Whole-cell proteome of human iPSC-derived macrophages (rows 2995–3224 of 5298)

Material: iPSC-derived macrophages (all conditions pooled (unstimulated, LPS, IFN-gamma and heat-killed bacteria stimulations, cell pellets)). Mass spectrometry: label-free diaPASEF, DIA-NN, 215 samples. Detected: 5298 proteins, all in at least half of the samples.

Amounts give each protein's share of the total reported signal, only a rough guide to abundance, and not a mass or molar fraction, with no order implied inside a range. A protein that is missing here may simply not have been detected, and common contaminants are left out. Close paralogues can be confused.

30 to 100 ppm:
ABCB7 [O75027]
ABCC1 [P33527]
ABCD3 [P28288]
ACBD5 [Q5T8D3]
ACSS1 [Q9NUB1]
AFTPH [Q6ULP2]
AKAP10 [O43572]
APOE [P02649]
ARFGAP3 [Q9NP61]
ARHGAP12 [Q8IWW6]
ARL15 [Q9NXU5]
ARMCX3 [Q9UH62]
ASMTL [O95671]
ATG5 [Q9H1Y0]
ATP2A3 [Q93084]
ATXN2 [Q99700]
AVEN [Q9NQS1]
BABAM1 [Q9NWV8]
BAG3 [O95817]
BDH1 [Q02338]
BDH2 [Q9BUT1]
BICD2 [Q8TD16]
BLNK [Q8WV28]
BMS1 [Q14692]
BORCS6 [Q96GS4]
BRAP [Q7Z569]
BRCC3 [P46736]
BST2 [Q10589]
BZW2 [Q9Y6E2]
CABLES1 [Q8TDN4]
CARD19 [Q96LW7]
CC2D1A [Q6P1N0]
CCDC134 [Q9H6E4]
CCDC43 [Q96MW1]
CCS [O14618]
CD84 [Q9UIB8]
CDC73 [Q6P1J9]
CDIPT [O14735]
CEBPB [P17676]
CHTOP [Q9Y3Y2]
CIAO2A [Q9H5X1]
CISD3 [P0C7P0]
CMTR1 [Q8N1G2]
COASY [Q13057]
COPS8 [Q99627]
COQ5 [Q5HYK3]
COX20 [Q5RI15]
COX6B1 [P14854]
CREG1 [O75629]
CSF1 [P09603]
DAPK1 [P53355]
DDX19A [Q9NUU7]
DEF6 [Q9H4E7]
DERPC [P0CG12]
DFFA [O00273]
DGLUCY [Q7Z3D6]
DHX30 [Q7L2E3]
DNM1 [Q05193]
DPYD [Q12882]
DTNBP1 [Q96EV8]
DUSP12 [Q9UNI6]
EBI3 [Q14213]
ECI2 [O75521]
EMC6 [Q9BV81]
ENDOG [Q14249]
ERC1 [Q8IUD2]
ETFDH [Q16134]
EXOC5 [O00471]
EXOSC9 [Q06265]
FAM91A1 [Q658Y4]
FCHSD2 [O94868]
FKBP5 [Q13451]
FLI1 [Q01543]
FNDC3A [Q9Y2H6]
GALNT1 [Q10472]
GBF1 [Q92538]
GET4 [Q7L5D6]
GLRX [P35754]
GOLGA5 [Q8TBA6]
GPHN [Q9NQX3]
GPR137B [O60478]
GRSF1 [Q12849]
GSPT2 [Q8IYD1]
GTF3C3 [Q9Y5Q9]
HAT1 [O14929]
HEBP2 [Q9Y5Z4]
HPS6 [Q86YV9]
ICOSLG [O75144]
IPO4 [Q8TEX9]
IRAK2 [O43187]
ISCU [Q9H1K1]
ITCH [Q96J02]
ITPK1 [Q13572]
IVNS1ABP [Q9Y6Y0]
JAGN1 [Q8N5M9]
JAK1 [P23458]
KDSR [Q06136]
KIAA2013 [Q8IYS2]
KIFBP [Q96EK5]
KPNA4 [O00629]
KTI12 [Q96EK9]
LARP4 [Q71RC2]
LARP7 [Q4G0J3]
LGALS8 [O00214]
LUC7L [Q9NQ29]
LUC7L3 [O95232]
LUZP1 [Q86V48]
MAN2A1 [Q16706]
MARK3 [P27448]
MCM7 [P33993]
METTL13 [Q8N6R0]
MFN1 [Q8IWA4]
MIOS [Q9NXC5]
MLKL [Q8NB16]
MOB3A [Q96BX8]
MRPL16 [Q9NX20]
MRPL9 [Q9BYD2]
MRPS18B [Q9Y676]
MRPS25 [P82663]
MSRA [Q9UJ68]
MTR [Q99707]
MYBBP1A [Q9BQG0]
NADK2 [Q4G0N4]
NADSYN1 [Q6IA69]
NAXD [Q8IW45]
NBAS [A2RRP1]
NLRX1 [Q86UT6]
NOLC1 [Q14978]
NRBP1 [Q9UHY1]
NRP2 [O60462]
NT5DC1 [Q5TFE4]
NUP37 [Q8NFH4]
PARL [Q9H300]
PARN [O95453]
PATL1 [Q86TB9]
PCM1 [Q15154]
PES1 [O00541]
PLEKHF2 [Q9H8W4]
PNPLA6 [Q8IY17]
POLR2C [P19387]
POP1 [Q99575]
PPFIA1 [Q13136]
PPIL3 [Q9H2H8]
PPP1R12C [Q9BZL4]
PPP1R2 [P41236]
PPP6R1 [Q9UPN7]
PRAG1 [Q86YV5]
PRPF3 [O43395]
PRRC2A [P48634]
PSD4 [Q8NDX1]
PSMD10 [O75832]
RAD23A [P54725]
RAD50 [Q92878]
RANBP9 [Q96S59]
RAP2A [P10114]
RBM10 [P98175]
RBM17 [Q96I25]
RBM47 [A0AV96]
RCN1 [Q15293]
REPS1 [Q96D71]
REXO2 [Q9Y3B8]
RFK [Q969G6]
RFTN1 [Q14699]
RGS14 [O43566]
RNF20 [Q5VTR2]
RPAP3 [Q9H6T3]
RRS1 [Q15050]
RTN2 [O75298]
S100A13 [Q99584]
SCLY [Q96I15]
SDF2 [Q99470]
SFXN2 [Q96NB2]
SH3BP2 [P78314]
SKP1 [P63208]
SLC27A3 [Q5K4L6]
SLC35B2 [Q8TB61]
SLC38A7 [Q9NVC3]
SLCO2B1 [O94956]
SLFN11 [Q7Z7L1]
SMARCD2 [Q92925]
SMG8 [Q8ND04]
SNRNP40 [Q96DI7]
SNRPC [P09234]
SORT1 [Q99523]
SPI1 [P17947]
SPTLC2 [O15270]
SRI [P30626]
STARD3 [Q14849]
STX6 [O43752]
SYNJ2BP [P57105]
TATDN3 [Q17R31]
TBC1D23 [Q9NUY8]
TBL1XR1 [Q9BZK7]
TCP11L1 [Q9NUJ3]
TES [Q9UGI8]
TGFB1 [P01137]
THBD [P07204]
THOC1 [Q96FV9]
TIMM17B [O60830]
TLE3 [Q04726]
TMBIM6 [P55061]
TMOD2 [Q9NZR1]
TMX4 [Q9H1E5]
TNFSF13 [O75888]
TOX4 [O94842]
TP53RK [Q96S44]
TPCN1 [Q9ULQ1]
TPM1 [P09493]
TPST2 [O60704]
TRIM22 [Q8IYM9]
TRIM47 [Q96LD4]
TRIM56 [Q9BRZ2]
TRIO [O75962]
TRNT1 [Q96Q11]
TSPO [P30536]
TXNDC9 [O14530]
TXNL4A [P83876]
UBAP2 [Q5T6F2]
UBE2Q1 [Q7Z7E8]
UCHL3 [P15374]
USP24 [Q9UPU5]
VPS52 [Q8N1B4]
WDR7 [Q9Y4E6]
WFS1 [O76024]
WIPI2 [Q9Y4P8]
YBX3 [P16989]
YTHDF1 [Q9BYJ9]
YTHDF2 [Q9Y5A9]
ZC3H15 [Q8WU90]
ZFYVE26 [Q68DK2]